# Secreted proteins in serum-free conditioned medium of human SW480 colorectal cancer cells overexpressing POU5F1B or GFP (pooled SILAC mix) [1-195 of 5093]

SW480 colorectal adenocarcinoma cells carrying inducible POU5F1B or a GFP control were labelled with medium or heavy lysine and arginine. Exponentially growing cultures were washed and kept for a day in serum-free medium. The conditioned media from the two lines were then cleared, filtered, combined in equal volumes and concentrated. POU5F1B is a primate-specific relative of OCT4 whose protein localizes mainly to membranes and that has been linked to colorectal cancer growth and metastasis.

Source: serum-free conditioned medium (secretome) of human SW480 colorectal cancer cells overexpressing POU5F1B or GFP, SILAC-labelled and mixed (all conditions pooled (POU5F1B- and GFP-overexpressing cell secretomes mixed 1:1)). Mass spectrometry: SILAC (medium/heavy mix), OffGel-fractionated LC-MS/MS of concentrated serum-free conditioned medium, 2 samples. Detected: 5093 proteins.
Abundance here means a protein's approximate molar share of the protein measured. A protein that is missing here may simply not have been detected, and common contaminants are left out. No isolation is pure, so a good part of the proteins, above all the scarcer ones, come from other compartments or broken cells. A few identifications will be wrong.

| Gene | Description | Amount (ppm) | Usual location |
| --- | --- | --- | --- |
| CST3 | Cystatin-C | 28000 | secreted |
| B2M | Beta-2-microglobulin | 24000 | secreted and cell surface |
| PFN1 | Profilin-1 | 23000 | cytoplasm and cytoskeleton |
| PPIA | Peptidyl-prolyl cis-trans isomerase A | 19000 | cytoplasm and secreted |
| CST1 | Cystatin-SN | 18000 | secreted |
| TPI1 | Triosephosphate isomerase | 18000 | cytoplasm |
| SERPINE1 | Plasminogen activator inhibitor 1 | 16000 | secreted |
| IGFBP7 | Insulin-like growth factor-binding protein 7 | 14000 | secreted |
| GAPDH | Glyceraldehyde-3-phosphate dehydrogenase | 12000 | cytoplasm and cytosol |
| YWHAE | 14-3-3 protein epsilon | 11000 | nucleus and cytoplasm |
| S100A4 | Protein S100-A4 | 11000 | secreted and nucleus |
| SUMO2 | Small ubiquitin-related modifier 2 | 11000 | nucleus and pml body |
| NPC2 | NPC intracellular cholesterol transporter 2 | 11000 | secreted and endoplasmic reticulum |
| ANXA2/ANXA2P2 | Annexin A2 | 11000 | secreted and extracellular space |
| LDHB | L-lactate dehydrogenase B chain | 11000 | cytoplasm and mitochondrion |
| HSPA8 | Heat shock cognate 71 kDa protein | 11000 | cytoplasm and melanosome |
| ENO1 | Alpha-enolase | 10000 | cytoplasm and cell membrane |
| ACTN4 | Alpha-actinin-4 | 10000 | nucleus and cytoplasm |
| RPS27A/UBC | Ubiquitin-ribosomal protein eS31 fusion protein | 10000 | cytoplasm and nucleus |
| LDHA | L-lactate dehydrogenase A chain | 10000 | cytoplasm |
| NME2 | Nucleoside diphosphate kinase B | 9700 | cytoplasm and cell projection |
| HMGB1/HMGB1P1 | High mobility group protein B1 | 9300 | nucleus and chromosome |
| KLK6 | Kallikrein-6 | 8200 | secreted and nucleus |
| LCN2 | Neutrophil gelatinase-associated lipocalin | 8100 | secreted and cytoplasmic granule lumen |
| SOD1 | Superoxide dismutase [Cu-Zn] | 7500 | cytoplasm and nucleus |
| IGFBP6 | Insulin-like growth factor-binding protein 6 | 7500 | secreted |
| GGH | Gamma-glutamyl hydrolase | 7100 | secreted and extracellular space |
| ALDOA | Fructose-bisphosphate aldolase A | 6700 | cytoplasm and myofibril |
| TXN | Thioredoxin | 6700 | nucleus and cytoplasm |
| PSMB3 | Proteasome subunit beta type-3 | 6500 | cytoplasm and nucleus |
| S100A11 | Protein S100-A11 | 6400 | cytoplasm and nucleus |
| PRDX1 | Peroxiredoxin-1 | 5800 | cytoplasm and melanosome |
| CALM3/CALM2/CALM1 | Calmodulin-3 | 5600 | cytoplasm and cytoskeleton |
| YWHAZ | 14-3-3 protein zeta/delta | 5400 | cytoplasm and melanosome |
| PPIB | Peptidyl-prolyl cis-trans isomerase B | 5400 | virion and endoplasmic reticulum |
| CD9 | CD9 antigen | 5300 | cell membrane and membrane |
| TIMP1 | Metalloproteinase inhibitor 1 | 5200 | secreted |
| NPM1 | Nucleophosmin | 5100 | nucleus and nucleolus |
| CFL1 | Cofilin-1 | 5000 | nucleus and cytoplasm |
| LGALS3BP | Galectin-3-binding protein | 4800 | secreted and extracellular space |
| TIMP2 | Metalloproteinase inhibitor 2 | 4700 | secreted |
| RBP1 | Retinol-binding protein 1 | 4600 | cytoplasm and lipid droplet |
| GPI | Glucose-6-phosphate isomerase | 4500 | cytoplasm and secreted |
| PSMA5 | Proteasome subunit alpha type-5 | 4500 | cytoplasm and nucleus |
| PGK1 | Phosphoglycerate kinase 1 | 4500 | cytoplasm and cytosol |
| EIF5A/EIF5AL1 | Eukaryotic translation initiation factor 5A-1 | 4200 | cytoplasm and nucleus |
| ANP32A | Acidic leucine-rich nuclear phosphoprotein 32 family member A | 4200 | nucleus and cytoplasm |
| SDC4 | Syndecan-4 | 4200 | membrane and secreted |
| GSTP1 | Glutathione S-transferase P | 4100 | cytoplasm and mitochondrion |
| CTSB | Cathepsin B | 3900 | lysosome and melanosome |
| PGAM1 | Phosphoglycerate mutase 1 | 3900 |  |
| ATOX1 | Copper transport protein ATOX1 | 3800 |  |
| CLSTN1 | Calsyntenin-1 | 3800 | postsynaptic cell membrane and endoplasmic reticulum |
| PEBP1 | Phosphatidylethanolamine-binding protein 1 | 3700 | cytoplasm |
| GDI2 | Rab GDP dissociation inhibitor beta | 3700 | cytoplasm and membrane |
| RPL10A | Large ribosomal subunit protein uL1 | 3700 | cytoplasm |
| PTMS | Parathymosin | 3700 |  |
| FABP5 | Fatty acid-binding protein 5 | 3600 | cytoplasm and nucleus |
| MIA | Melanoma-derived growth regulatory protein | 3600 | secreted |
| FKBP1A | Peptidyl-prolyl cis-trans isomerase FKBP1A | 3500 | cytoplasm and cytosol |
| MSN | Moesin | 3500 | cell membrane and cytoplasm |
| DBI | Acyl-CoA-binding protein | 3500 | endoplasmic reticulum and Golgi |
| PSAT1 | Phosphoserine aminotransferase | 3500 |  |
| NELL2 | Protein kinase C-binding protein NELL2 | 3500 | secreted |
| PSMA3 | Proteasome subunit alpha type-3 | 3400 | cytoplasm and nucleus |
| CTSZ | Cathepsin Z | 3400 | lysosome |
| PSMA2 | Proteasome subunit alpha type-2 | 3300 | cytoplasm and nucleus |
| PSMA7 | Proteasome subunit alpha type-7 | 3300 | cytoplasm and nucleus |
| QPCT | Glutaminyl-peptide cyclotransferase | 3300 | secreted |
| H4C1 | Histone H4 | 3300 | nucleus and chromosome |
| HMGB2 | High mobility group protein B2 | 3200 | nucleus and chromosome |
| AGRN | Agrin | 3100 | secreted and extracellular space |
| LMAN2 | Vesicular integral-membrane protein VIP36 | 3100 | endoplasmic reticulum and Golgi |
| COTL1 | Coactosin-like protein | 2900 | cytoplasm and cytoskeleton |
| MDH1 | Malate dehydrogenase, cytoplasmic | 2900 | cytoplasm and cytosol |
| ERH | Enhancer of rudimentary homolog | 2900 | nucleus |
| SERPINF1 | Pigment epithelium-derived factor | 2900 | secreted and melanosome |
| SET | Protein SET | 2900 | cytoplasm and cytosol |
| HSPE1 | 10 kDa heat shock protein, mitochondrial | 2800 | mitochondrion |
| CST7 | Cystatin-F | 2800 | secreted and cytoplasm |
| ANXA3 | Annexin A3 | 2700 |  |
| CSTB | Cystatin-B | 2700 | cytoplasm and nucleus |
| STC2 | Stanniocalcin-2 | 2600 | secreted |
| ACTN1 | Alpha-actinin-1 | 2600 | cytoplasm and cytoskeleton |
| PSMB1 | Proteasome subunit beta type-1 | 2500 | cytoplasm and nucleus |
| ANP32B | Acidic leucine-rich nuclear phosphoprotein 32 family member B | 2500 | nucleus and cytoplasm |
| MIF | Macrophage migration inhibitory factor | 2500 | secreted and cytoplasm |
| S100A6 | Protein S100-A6 | 2500 | nucleus and cytoplasm |
| PARK7 | Parkinson disease protein 7 | 2500 | cell membrane and cytoplasm |
| TBCA | Tubulin-specific chaperone A | 2500 | cytoplasm and cytoskeleton |
| UBE2L3/UBE2L5 | Ubiquitin-conjugating enzyme E2 L3 | 2400 | nucleus and cytoplasm |
| FAM3C | Protein FAM3C | 2400 | secreted and cytoplasmic vesicle |
| CYCS | Cytochrome c | 2300 | mitochondrion |
| QSOX1 | Sulfhydryl oxidase 1 | 2200 | Golgi and secreted |
| HSP90AA1 | Heat shock protein HSP 90-alpha | 2200 | nucleus and cytoplasm |
| HMGB3 | High mobility group protein B3 | 2200 | nucleus and chromosome |
| PCBD1 | Pterin-4-alpha-carbinolamine dehydratase | 2200 | cytoplasm and nucleus |
| CST5 | Cystatin-D | 2100 | secreted |
| IGFBP4 | Insulin-like growth factor-binding protein 4 | 2100 | secreted |
| MDH2 | Malate dehydrogenase, mitochondrial | 2100 | mitochondrion |
| PSMA6 | Proteasome subunit alpha type-6 | 2100 | cytoplasm and nucleus |
| CLU | Clusterin | 2000 | secreted and cytoplasm |
| HNRNPA2B1 | Heterogeneous nuclear ribonucleoproteins A2/B1 | 2000 | nucleus and nucleoplasm |
| TMSB4X | Thymosin beta-4 | 2000 | cytoplasm and cytoskeleton |
| GNPDA1 | Glucosamine-6-phosphate deaminase 1 | 2000 | cytoplasm |
| H2BC13/H2BC14/H2BC15/… | Histone H2B type 1-L | 2000 | nucleus and chromosome |
| GPC1 | Glypican-1 | 2000 | cell membrane and endosome |
| UBE2I | SUMO-conjugating enzyme UBC9 | 2000 | nucleus and cytoplasm |
| PSMA4 | Proteasome subunit alpha type-4 | 1900 | cytoplasm and nucleus |
| ANXA5 | Annexin A5 | 1900 |  |
| LGALS3 | Galectin-3 | 1900 | cytoplasm and nucleus |
| S100A2 | Protein S100-A2 | 1900 |  |
| SDCBP | Syntenin-1 | 1900 | cell junction and focal adhesion |
| HSPA4 | Heat shock 70 kDa protein 4 | 1900 | cytoplasm |
| YWHAG | 14-3-3 protein gamma | 1900 | cytoplasm and cytosol |
| YWHAB | 14-3-3 protein beta/alpha | 1800 | cytoplasm and melanosome |
| TPT1 | Translationally-controlled tumor protein | 1800 | cytoplasm |
| HSPA5 | Endoplasmic reticulum chaperone BiP | 1800 | endoplasmic reticulum and melanosome |
| TXNDC17 | Thioredoxin domain-containing protein 17 | 1800 | cytoplasm |
| RAN | GTP-binding nuclear protein Ran | 1800 | nucleus and cytoplasm |
| PTMA | Prothymosin alpha | 1700 | nucleus |
| UFM1 | Ubiquitin-fold modifier 1 | 1700 | nucleus and cytoplasm |
| GSS | Glutathione synthetase | 1700 |  |
| TMSB10 | Thymosin beta-10 | 1700 | cytoplasm and cytoskeleton |
| VCP | Transitional endoplasmic reticulum ATPase | 1700 | cytoplasm and cytosol |
| ACTBL2 | Beta-actin-like protein 2 | 1600 | cytoplasm and cytoskeleton |
| PLOD3 | Multifunctional procollagen lysine hydroxylase and glycosyltransferase LH3 | 1600 | rough endoplasmic reticulum and endoplasmic reticulum |
| CST6 | Cystatin-M | 1600 | secreted |
| AHCY | Adenosylhomocysteinase | 1600 | cytoplasm and melanosome |
| PSMB5 | Proteasome subunit beta type-5 | 1600 | cytoplasm and nucleus |
| HSPA1B/HSPA1A | Heat shock 70 kDa protein 1B | 1600 | cytoplasm and cytoskeleton |
| PVR | Poliovirus receptor | 1600 | cell membrane and secreted |
| GOLM1 | Golgi membrane protein 1 | 1600 | Golgi |
| TWSG1 | Twisted gastrulation protein homolog 1 | 1600 | secreted |
| TALDO1 | Transaldolase | 1600 | nucleus and cytoplasm |
| NCL | Nucleolin | 1500 | nucleus and nucleolus |
| RCN1 | Reticulocalbin-1 | 1500 | endoplasmic reticulum |
| DDT/DDTL | D-dopachrome decarboxylase | 1500 | cytoplasm |
| HSPH1 | Heat shock protein 105 kDa | 1500 | cytoplasm |
| EZR | Ezrin | 1500 | apical cell membrane and cell projection |
| SFN | 14-3-3 protein sigma | 1500 | cytoplasm and nucleus |
| PSMA1 | Proteasome subunit alpha type-1 | 1500 | cytoplasm and nucleus |
| EEF1A1/EEF1A1P5 | Elongation factor 1-alpha 1 | 1500 | cytoplasm and nucleus |
| GLOD4 | Glyoxalase domain-containing protein 4 | 1400 | mitochondrion |
| GOT1 | Aspartate aminotransferase, cytoplasmic | 1400 | cytoplasm |
| SERPINB1 | Leukocyte elastase inhibitor | 1400 | secreted and cytoplasm |
| PSMB2 | Proteasome subunit beta type-2 | 1400 | cytoplasm and nucleus |
| RPL12 | Large ribosomal subunit protein uL11 | 1400 | cytoplasm |
| SH3BGRL3 | SH3 domain-binding glutamic acid-rich-like protein 3 | 1400 | cytoplasm and cytosol |
| APP | Amyloid-beta precursor protein | 1400 | cell membrane and membrane |
| PSMB7 | Proteasome subunit beta type-7 | 1400 | cytoplasm and nucleus |
| PCNA | Proliferating cell nuclear antigen | 1400 | nucleus |
| H3-3A/H3-4/H3-5 | Histone H3.3 | 1400 | nucleus and chromosome |
| PKM | Pyruvate kinase PKM | 1400 | cytoplasm and nucleus |
| F1MLW7 |  | 1400 |  |
| HPRT1 | Hypoxanthine-guanine phosphoribosyltransferase | 1300 | cytoplasm |
| LGALS1 | Galectin-1 | 1300 | secreted and extracellular space |
| TSN | Translin | 1300 | cytoplasm and nucleus |
| ARHGDIA | Rho GDP-dissociation inhibitor 1 | 1300 | cytoplasm |
| TKT | Transketolase | 1300 |  |
| PCSK9 | Proprotein convertase subtilisin/kexin type 9 | 1300 | cytoplasm and secreted |
| CD63 | CD63 antigen | 1300 | cell membrane and lysosome |
| F1MLW8 |  | 1300 |  |
| GGCT | Gamma-glutamylcyclotransferase | 1300 |  |
| PDIA3 | Protein disulfide-isomerase A3 | 1300 | endoplasmic reticulum and melanosome |
| APEX1 | DNA repair nuclease/redox regulator APEX1 | 1300 | nucleus and nucleolus |
| PSMB4 | Proteasome subunit beta type-4 | 1300 | cytoplasm and nucleus |
| HNRNPA1/HNRNPA1L3 | Heterogeneous nuclear ribonucleoprotein A1 | 1200 | nucleus and cytoplasm |
| RBBP4 | Histone-binding protein RBBP4 | 1200 | nucleus and chromosome |
| PRDX2 | Peroxiredoxin-2 | 1200 | cytoplasm |
| WFDC2 | WAP four-disulfide core domain protein 2 | 1200 | secreted |
| CALR | Calreticulin | 1200 | endoplasmic reticulum and cytoplasm |
| EFNB1 | Ephrin-B1 | 1200 | cell membrane and membrane raft |
| APLP2 | Amyloid beta precursor like protein 2 | 1200 | cell membrane and nucleus |
| P4HB | Protein disulfide-isomerase | 1100 | endoplasmic reticulum and melanosome |
| LTA4H | Leukotriene A-4 hydrolase | 1100 | cytoplasm |
| RPL22 | Large ribosomal subunit protein eL22 | 1100 | cytoplasm |
| STAM | Signal transducing adapter molecule 1 | 1000 | cytoplasm and early endosome membrane |
| UBE2V2 | Ubiquitin-conjugating enzyme E2 variant 2 | 1000 |  |
| GLO1 | Lactoylglutathione lyase | 1000 |  |
| PRDX6 | Peroxiredoxin-6 | 1000 | cytoplasm and lysosome |
| PPP1R2 | Protein phosphatase inhibitor 2 | 1000 |  |
| TGM2 | Protein-glutamine gamma-glutamyltransferase 2 | 1000 | cytoplasm and cytosol |
| S100A9 | Protein S100-A9 | 1000 | secreted and cytoplasm |
| RAD23B | UV excision repair protein RAD23 homolog B | 990 | nucleus and cytoplasm |
| HEBP2 | Heme-binding protein 2 | 980 | cytoplasm and mitochondrion |
| DPP3 | Dipeptidyl peptidase 3 | 980 | cytoplasm and cytosol |
| RBBP7 | Histone-binding protein RBBP7 | 970 | nucleus |
| PSMB6 | Proteasome subunit beta type-6 | 960 | cytoplasm and nucleus |
| RBM8A | RNA-binding protein 8A | 960 | nucleus and cytoplasm |
| RBMX | RNA-binding motif protein, X chromosome | 960 | nucleus |
| GSTO1 | Glutathione S-transferase omega-1 | 950 | cytoplasm and cytosol |
| IGFBP2 | Insulin-like growth factor-binding protein 2 | 940 | secreted |
| PDGFA | Platelet-derived growth factor subunit A | 940 | secreted |
| GSN | Gelsolin | 940 | cytoplasm and cytoskeleton |

Classic secreted proteins such as cystatin C, beta-2-microglobulin, PAI-1 (SERPINE1), IGFBP7, IGFBP6, TIMP1, TIMP2, lipocalin-2 and kallikrein-6 rank near the top. Abundant cytoplasmic proteins, including glycolytic enzymes, cyclophilin A and profilin-1, are also prominent. Conditioned medium commonly picks these up from vesicles or from a small number of lysed cells.